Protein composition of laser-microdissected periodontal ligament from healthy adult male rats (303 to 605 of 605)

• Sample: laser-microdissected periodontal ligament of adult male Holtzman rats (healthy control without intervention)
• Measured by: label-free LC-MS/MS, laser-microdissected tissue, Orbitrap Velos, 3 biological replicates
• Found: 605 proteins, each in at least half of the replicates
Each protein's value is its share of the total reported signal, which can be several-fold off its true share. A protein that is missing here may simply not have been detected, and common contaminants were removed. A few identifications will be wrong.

gene	protein	share (%)	found in
Eif4a3	Eukaryotic initiation factor 4A-III	0.033	3/3
Gdi2	Rab GDP dissociation inhibitor beta	0.033	3/3
Asph	Aspartate-beta-hydroxylase	0.033	3/3
Cnpy2	Canopy 2 homolog (Zebrafish)	0.033	3/3
Rps20	40S ribosomal protein S20	0.033	3/3
Sod1	Superoxide dismutase	0.032	3/3
Hnrnpd	Heterogeneous nuclear ribonucleoprotein D0	0.032	3/3
Ddx5	DEAD (Asp-Glu-Ala-Asp) box polypeptide 5	0.032	3/3
Capza2	F-actin-capping protein subunit alpha-2	0.032	3/3
Dars1	Aspartate--tRNA ligase, cytoplasmic	0.032	2/3
Rps12	40S ribosomal protein S12	0.032	3/3
Rab5c	RAB5C, member RAS oncogene family	0.031	3/3
Akr1b1	Aldo-keto reductase family 1 member B1	0.031	3/3
Prdx6	Peroxiredoxin-6	0.031	3/3
Rab5b	RAB5B, member RAS oncogene family	0.031	3/3
Arpc2	Arp2/3 complex 34 kDa subunit	0.03	3/3
Rpl32	Large ribosomal subunit protein eL32	0.03	3/3
Lrp1	Prolow-density lipoprotein receptor-related protein 1	0.03	3/3
Atp1a1	Sodium/potassium-transporting ATPase subunit alpha-1	0.03	3/3
Cstb	Cystatin-B	0.03	2/3
Clta	Clathrin light chain	0.03	3/3
Apoe	Apolipoprotein E	0.03	3/3
Abracl	ABRA C-terminal-like	0.03	3/3
Psma5	Proteasome subunit alpha type-5	0.03	3/3
Cap1	Adenylyl cyclase-associated protein 1	0.03	3/3
Arhgdia	Rho GDP-dissociation inhibitor 1	0.03	3/3
Eef1g	Elongation factor 1-gamma	0.03	3/3
Capzb	F-actin-capping protein subunit beta	0.03	3/3
Lrrc59	Leucine-rich repeat-containing protein 59	0.03	3/3
LOC100362987	Ribosomal protein S27-like	0.03	3/3
Ptbp1	Polypyrimidine tract binding protein 1, isoform CRA_c	0.03	3/3
Kpnb1	Importin subunit beta-1	0.029	3/3
Atp5po	ATP synthase peripheral stalk subunit OSCP, mitochondrial	0.029	3/3
Arpc3	Actin-related protein 2/3 complex subunit 3	0.029	2/3
Vdac2	Non-selective voltage-gated ion channel VDAC2	0.029	3/3
Slc25a3	Phosphate carrier protein, mitochondrial	0.029	3/3
Pgk1	Phosphoglycerate kinase 1	0.029	3/3
Ybx1	Y-box-binding protein 1	0.028	3/3
Sec61a1	Protein transport protein Sec61 subunit alpha isoform 1	0.028	3/3
Capza1	F-actin-capping protein subunit alpha-1	0.028	2/3
Np4	Defensin alpha 4	0.028	3/3
Ran	GTP-binding nuclear protein Ran	0.027	3/3
Fkbp9	Peptidyl-prolyl cis-trans isomerase FKBP9	0.027	2/3
Serpina3n	Serine protease inhibitor	0.027	3/3
Ptma	Prothymosin alpha	0.027	3/3
Sec31a	Protein transport protein Sec31A	0.027	3/3
Rpl10	Large ribosomal subunit protein uL16	0.027	3/3
Npm1	Nucleophosmin	0.027	3/3
Slc25a4	ADP/ATP translocase 1	0.027	3/3
Rab14	RAB14, member RAS oncogene family	0.027	3/3
Ddx17	DEAD-box helicase 17	0.026	3/3
Sept7	Septin-7	0.026	3/3
Slc25a5	ADP/ATP translocase 2	0.026	3/3
A0A0G2K7P6	Uncharacterized protein	0.026	2/3
Pls3	Plastin 3 (T-isoform), isoform CRA_a	0.026	3/3
Ahcy	Adenosylhomocysteinase	0.026	3/3
Vps35	Vacuolar protein sorting-associated protein 35	0.026	3/3
Niban1	Protein Niban 1	0.026	3/3
Cst3	Cystatin-C	0.026	3/3
Atp5d	ATP synthase subunit delta, mitochondrial	0.026	3/3
Rps24	40S ribosomal protein S24	0.025	3/3
Rps23	Small ribosomal subunit protein uS12	0.025	2/3
Hnrnpc	Heterogeneous nuclear ribonucleoprotein C	0.025	3/3
Ces1c	Carboxylesterase 1C	0.025	3/3
Sfpq	Splicing factor proline and glutamine rich	0.025	3/3
Rps5	40S ribosomal protein S5	0.024	3/3
Cotl1	Coactosin-like protein	0.024	2/3
Gdi1	Rab GDP dissociation inhibitor alpha	0.024	3/3
Scpep1	Retinoid-inducible serine carboxypeptidase	0.024	3/3
Pgam1	Phosphoglycerate mutase 1	0.024	3/3
Eif5a2	Eukaryotic translation initiation factor 5A	0.024	2/3
Dad1	Dolichyl-diphosphooligosaccharide--protein glycosyltransferase subunit DAD1	0.023	3/3
Elavl1	ELAV-like protein 1	0.023	3/3
LOC679794	Similar to Cytochrome c, somatic	0.023	3/3
Itih4	Inter-alpha-trypsin inhibitor heavy chain family, member 4	0.023	3/3
Snrpd3	RCG60635, isoform CRA_b	0.023	3/3
Kng2	Kininogen 1	0.023	3/3
Rab2a	Ras-related protein Rab-2A	0.023	3/3
Itih3	Inter-alpha-trypsin inhibitor heavy chain H3	0.022	3/3
Rpl17	Large ribosomal subunit protein uL22	0.022	3/3
Cct8	Chaperonin subunit 8 (Theta) (Predicted), isoform CRA_a	0.022	3/3
Rtcb	RNA-splicing ligase RtcB homolog	0.022	2/3
Tmed10	Transmembrane emp24 domain-containing protein 10	0.022	2/3
Calu	Calumenin	0.022	3/3
Csrp1	Cysteine and glycine-rich protein 1	0.022	3/3
LOC103692829	60S ribosomal protein L9 pseudogene	0.022	3/3
H2afy	Core histone macro-H2A	0.022	2/3
Arcn1	Coatomer subunit delta	0.021	3/3
Palld	Palladin	0.021	3/3
Thbs2	Thrombospondin 2	0.021	3/3
Gda	Guanine deaminase	0.021	3/3
Rpl24	Large ribosomal subunit protein eL24	0.021	2/3
Capg	Macrophage-capping protein	0.021	3/3
Fus	FUS RNA-binding protein	0.021	3/3
Cd9	CD9 antigen	0.021	3/3
Taldo1	Transaldolase	0.02	3/3
Ddx3x	DEAD-box helicase 3, X-linked	0.02	3/3
Rpl10a	Large ribosomal subunit protein uL1	0.02	2/3
Fkbp11	Peptidylprolyl isomerase	0.02	3/3
Txndc5	Thioredoxin domain-containing protein 5	0.02	3/3
Apoa1	Apolipoprotein A-I	0.02	2/3
Tln1	RCG55135, isoform CRA_b	0.02	3/3
Hrg	Histidine-rich glycoprotein	0.02	2/3
Map4	Microtubule-associated protein	0.02	3/3
Rab11a	Ras-related protein Rab-11A	0.02	2/3
Rps29	Small ribosomal subunit protein uS14	0.019	3/3
P3h3	Leprecan-like 2 (Predicted), isoform CRA_b	0.019	3/3
Cfb	B-factor, properdin	0.019	3/3
Cyb5a	Cytochrome b5	0.019	3/3
Hspd1	60 kDa heat shock protein, mitochondrial	0.019	3/3
Eef1b2	Elongation factor 1-beta	0.019	3/3
Aco2	Aconitate hydratase, mitochondrial	0.019	3/3
Sptbn1	Spectrin beta chain	0.019	3/3
Sar1a	Pyrophosphatase (inorganic) 1	0.019	2/3
Col4a1	Collagen type IV alpha 1 chain	0.019	3/3
Iqgap1	IQ motif containing GTPase activating protein 1 (Predicted), isoform CRA_b	0.019	3/3
Copg1	Coatomer subunit gamma-1	0.019	3/3
Cgref1	Cell growth regulator with EF hand domain protein 1	0.019	3/3
P3h1	Prolyl 3-hydroxylase 1	0.019	3/3
Nucb1	Nucleobindin-1	0.019	3/3
LOC100912618	Ubiquitin-conjugating enzyme E2 variant 1-like	0.018	3/3
Set	Protein SET	0.018	3/3
RGD1310507	Similar to RIKEN cDNA 1300017J02	0.018	3/3
Esyt1	Extended synaptotagmin-1	0.018	3/3
P4ha2	Prolyl 4-hydroxylase subunit alpha 2	0.018	3/3
Itgb1	Integrin beta	0.018	3/3
S100a9	Protein S100-A9	0.018	2/3
Clec11a	C-type lectin domain family 11 member A	0.018	3/3
Ppp2r1a	Protein phosphatase 2 (Formerly 2A), regulatory subunit A (PR 65), alpha isoform, isoform CRA_a	0.018	3/3
LOC100362453	Serine/threonine-protein phosphatase	0.018	3/3
Ctsa	Carboxypeptidase	0.018	2/3
Aldh2	Aldehyde dehydrogenase, mitochondrial	0.018	3/3
Acp5	Tartrate-resistant acid phosphatase type 5	0.018	3/3
Ganab	Alpha glucosidase 2 alpha neutral subunit (Predicted)	0.018	2/3
Prdx3	Peroxiredoxin 3	0.018	3/3
Ap2b1	AP-2 complex subunit beta	0.017	3/3
Mpo	Myeloperoxidase	0.017	2/3
Dync1h1	Cytoplasmic dynein 1 heavy chain 1	0.017	3/3
Cnn3	Calponin-3	0.017	3/3
Pabpc1	Polyadenylate-binding protein 1	0.017	3/3
Tmsb4x	Thymosin beta-4	0.017	3/3
RGD1564698	Similar to ribosomal protein S10	0.017	2/3
Copb1	Coatomer subunit beta	0.016	3/3
Ogdh	2-oxoglutarate dehydrogenase complex component E1	0.016	3/3
Dhx9	DEAH (Asp-Glu-Ala-His) box polypeptide 9 (Predicted)	0.016	2/3
Sec22b	Vesicle-trafficking protein SEC22b	0.016	3/3
Cct5	T-complex protein 1 subunit epsilon	0.016	2/3
Jchain	Immunoglobulin joining chain	0.016	2/3
Ptms	Parathymosin	0.016	3/3
Fermt2	Fermitin family homolog 2 (Drosophila)	0.016	3/3
Sec61b	Protein transport protein Sec61 subunit beta	0.016	2/3
Lamc1	Laminin subunit gamma 1	0.015	2/3
Ddx39b	Spliceosome RNA helicase Ddx39b	0.015	2/3
Prdx5	Peroxiredoxin 5, isoform CRA_c	0.015	2/3
Cs	Citrate synthase	0.015	2/3
Reep5	Receptor expression-enhancing protein 5	0.015	3/3
Epx	Eosinophil peroxidase	0.015	3/3
St13	Hsc70-interacting protein	0.015	3/3
Myof	Myoferlin	0.015	3/3
Prkcsh	Protein kinase C substrate 80K-H	0.015	2/3
Cmpk1	UMP-CMP kinase	0.015	3/3
Col5a2	Collagen type V alpha 2 chain	0.015	3/3
Uba1	Ubiquitin-like modifier-activating enzyme 1	0.014	3/3
Ahcyl1	S-adenosylhomocysteine hydrolase-like protein 1	0.014	2/3
Kng1	Kininogen 1	0.014	3/3
Cavin3	Caveolae-associated protein 3	0.014	3/3
Akr1a1	Aldo-keto reductase family 1 member A1	0.014	3/3
Idh2	Isocitrate dehydrogenase [NADP], mitochondrial	0.014	3/3
Atp6v1b2	V-type proton ATPase subunit B, brain isoform	0.014	2/3
Thbs1	Thrombospondin 1	0.014	2/3
M0RBK4	Uncharacterized protein	0.014	2/3
Hp1bp3	Heterochromatin protein 1-binding protein 3	0.014	3/3
Gpi	Glucose-6-phosphate isomerase	0.014	3/3
M0R9U2	Uncharacterized protein	0.014	2/3
Tpt1	Translationally-controlled tumor protein	0.014	2/3
Nono	Non-POU domain-containing octamer-binding protein	0.014	3/3
Flnc	Filamin-C	0.013	2/3
Actr2	Actin-related protein 2	0.013	2/3
Epdr1	Mammalian ependymin-related protein 1	0.013	3/3
Erp44		0.013	3/3
Flnb	Filamin B	0.013	3/3
Psma7	Proteasome subunit alpha type	0.013	3/3
Serbp1	SERPINE1 mRNA-binding protein 1	0.013	3/3
Sfxn3	Sideroflexin-3	0.013	3/3
Sdha	Succinate dehydrogenase [ubiquinone] flavoprotein subunit, mitochondrial	0.013	3/3
Srsf1	RCG34610, isoform CRA_c	0.013	2/3
Srsf7	RCG61762, isoform CRA_a	0.013	3/3
LOC100361052	RCG64257-like	0.013	2/3
Atp5pb	ATP synthase peripheral stalk subunit b, mitochondrial	0.013	2/3
Ctsd	Cathepsin D	0.013	2/3
Sh3bgrl	SH3 domain-binding glutamic acid-rich-like protein	0.013	2/3
Lcp1	Lymphocyte cytosolic protein 1	0.013	2/3
Aldh1l2	10-formyltetrahydrofolate dehydrogenase	0.012	3/3
Sept9	Sept9 protein	0.012	3/3
Myh1	Myosin heavy chain 1	0.012	2/3
Mmp2	72 kDa type IV collagenase	0.012	2/3
Phb1	Prohibitin 1	0.012	3/3
Atp5f1c	ATP synthase F(1) complex subunit gamma, mitochondrial	0.012	2/3
Crispld2	Cysteine-rich secretory protein LCCL domain-containing 2	0.012	3/3
Ddah2	Putative hydrolase DDAH2	0.012	3/3
Itih1	Inter-alpha trypsin inhibitor, heavy chain 1	0.012	2/3
Cct7	Chaperonin-containing TCP1 subunit 7	0.012	2/3
AABR07065814.2	Ig-like domain-containing protein	0.012	2/3
Sptan1	Spectrin alpha chain, non-erythrocytic 1	0.012	3/3
Col5a1	Collagen alpha-1(V) chain	0.012	3/3
Fau	Small ribosomal subunit protein eS30	0.011	2/3
Tgm2	Protein-glutamine gamma-glutamyltransferase 2	0.011	2/3
Sec24d	SEC24 homolog D, COPII coat complex component	0.011	3/3
Uggt1	UDP-glucose:glycoprotein glucosyltransferase 1	0.011	2/3
Psmb1	Proteasome subunit beta type-1	0.011	2/3
Anxa11	Annexin	0.011	3/3
Ptpa	Serine/threonine-protein phosphatase 2A activator	0.011	3/3
Syncrip	Heterogeneous nuclear ribonucleoprotein Q	0.011	3/3
Hexb	Beta-hexosaminidase subunit beta	0.011	2/3
Ptgis	Prostacyclin synthase	0.011	2/3
Uqcrc2	Cytochrome b-c1 complex subunit 2, mitochondrial	0.011	2/3
Park7	Parkinson disease protein 7 homolog	0.011	2/3
Psmb2	Proteasome subunit beta type-2	0.011	2/3
Cct3	T-complex protein 1 subunit gamma	0.01	2/3
Ca1	Carbonic anhydrase 1	0.01	2/3
Ncl	Nucleolin	0.01	3/3
Serpinc1	Serine (Or cysteine) peptidase inhibitor, clade C (Antithrombin), member 1	0.01	2/3
Hspa4	Heat shock 70 kDa protein 4	0.01	3/3
Rbmxrtl	RNA-binding motif protein, X chromosome retrogene-like	0.01	3/3
Sod2	Superoxide dismutase [Mn], mitochondrial	0.0099	2/3
Mrc2	C-type mannose receptor 2	0.0099	3/3
Eif3a	Eukaryotic translation initiation factor 3 subunit A	0.0098	2/3
Serpinb6a	Serine (Or cysteine) peptidase inhibitor, clade B, member 6a	0.0098	2/3
Apoa4	Apolipoprotein A-IV	0.0098	2/3
Pycr1	Pycr1 protein	0.0097	2/3
A0A0G2JXB7	Uncharacterized protein	0.0097	2/3
Pgm3	Phosphoacetylglucosamine mutase	0.0097	2/3
Cct4	T-complex protein 1 subunit delta	0.0097	3/3
M6pr	Cation-dependent mannose-6-phosphate receptor	0.0095	2/3
P3h4	Endoplasmic reticulum protein SC65	0.0094	3/3
Ctnna1	Catenin alpha 1	0.0094	3/3
Fkbp3	Peptidylprolyl isomerase	0.0093	3/3
Myo1d	Unconventional myosin-Id	0.009	2/3
Coro1c	Coronin	0.009	3/3
Eif3i	Eukaryotic translation initiation factor 3 subunit I	0.009	3/3
Glg1	Golgi apparatus protein 1	0.0089	3/3
Clec3b	C-type lectin domain family 3, member B	0.0088	2/3
Igf2r	Mannose 6-phosphate/insulin-like growth factor II receptor	0.0088	2/3
Numa1	Nuclear mitotic apparatus protein 1	0.0088	3/3
Capns1	Calpain small subunit 1	0.0088	2/3
Ctsz	Cathepsin Z	0.0087	2/3
LOC103689965	Complement component 4A (Rodgers blood group)	0.0086	2/3
Idh3a	Isocitrate dehydrogenase [NAD] subunit alpha, mitochondrial	0.0085	2/3
Eci1	Enoyl-CoA delta isomerase 1, mitochondrial	0.0085	2/3
Ctbp1	C-terminal binding protein 1	0.0085	3/3
Aldh18a1	Delta-1-pyrroline-5-carboxylate synthase	0.0084	2/3
Fndc1	Fibronectin type III domain containing 1 protein	0.0082	2/3
Hadhb	Trifunctional enzyme subunit beta, mitochondrial	0.0082	3/3
Idh1	Isocitrate dehydrogenase [NADP] cytoplasmic	0.0082	2/3
Serpina4	Kallistatin	0.0082	2/3
Ehd2	EH domain-containing protein 2	0.008	2/3
Ndufs1	NADH-ubiquinone oxidoreductase 75 kDa subunit, mitochondrial	0.008	3/3
Pawr	PRKC apoptosis WT1 regulator protein	0.008	3/3
Erp29	Endoplasmic reticulum resident protein 29	0.0079	2/3
Eif2s3	Eukaryotic translation initiation factor 2 subunit 3, X-linked	0.0078	3/3
Atp2a2	Sarco/endoplasmic reticulum Ca2+-ATPase	0.0078	2/3
Bcap31	B-cell receptor-associated protein 31	0.0078	2/3
Aldh9a1	4-trimethylaminobutyraldehyde dehydrogenase	0.0078	2/3
Ube2l3	Ube2l3 protein	0.0077	2/3
Psmb3	Proteasome subunit beta type-3	0.0077	2/3
Psma3	Proteasome subunit alpha type-3	0.0077	2/3
Eea1	Early endosome antigen 1	0.0077	2/3
Hspb1	Heat shock 27kDa protein 1	0.0077	2/3
Nucb2	Nucleobindin 2, isoform CRA_b	0.0077	3/3
Hnrnpul2	Heterogeneous nuclear ribonucleoprotein U-like 2	0.0076	3/3
Ap2a2	AP-2 complex subunit alpha	0.0075	2/3
Nedd4	E3 ubiquitin-protein ligase	0.0074	2/3
Sri	LOC683667 protein	0.0072	2/3
RT1.A1(N)	Mature alpha chain of major histocompatibility complex class I antigen	0.007	2/3
Nid1	Nidogen-1	0.007	3/3
Lta4h	Leukotriene A-4 hydrolase	0.0068	2/3
Cad	Carbamoyl-phosphate synthetase 2, aspartate transcarbamylase, and dihydroorotase	0.0067	2/3
P4ha1	Prolyl 4-hydroxylase subunit alpha-1	0.0067	2/3
Afm	Afamin	0.0066	3/3
Khsrp	Far upstream element-binding protein 2	0.0066	2/3
Ctnnb1	Catenin (Cadherin associated protein), beta 1, isoform CRA_a	0.0066	2/3
Lamb2	Laminin subunit beta-2	0.0065	3/3
Acat1	Acetyl-CoA acetyltransferase, mitochondrial	0.0064	2/3
Cbr1	Carbonyl reductase	0.0063	2/3
Lasp1	LIM and SH3 domain protein 1	0.0057	2/3
Capn2	Calpain-2 catalytic subunit	0.0057	2/3
Nop58	Nol5 protein	0.0057	2/3
Blvra	Biliverdin reductase A	0.0057	2/3
Tpr	Nucleoprotein TPR	0.0056	3/3
Anpep	Aminopeptidase	0.0056	2/3
Igfbp5	Insulin-like growth factor-binding protein 5	0.0055	2/3
Psma4	Proteasome subunit alpha type-4	0.0053	2/3
Atl3	Atlastin-3	0.0047	2/3
Pepd	Xaa-Pro dipeptidase	0.0042	2/3
Oat	Ornithine aminotransferase, mitochondrial	0.0041	2/3
Luc7l2	LUC7-like 2 (S. cerevisiae)	0.004	2/3
Dync1i2	Cytoplasmic dynein 1 intermediate chain 2	0.0038	2/3
Aars1	Alanine--tRNA ligase, cytoplasmic	0.0035	2/3
Kif5b	Kinesin-1 heavy chain	0.0035	3/3
Eif3h	Eukaryotic translation initiation factor 3 subunit H	0.0034	3/3
Hmgn2	Non-histone chromosomal protein HMG-17	0.0034	2/3
Eif4b	Eukaryotic translation initiation factor 4B	0.0032	3/3
Golga2	Golgin subfamily A member 2	0.0027	2/3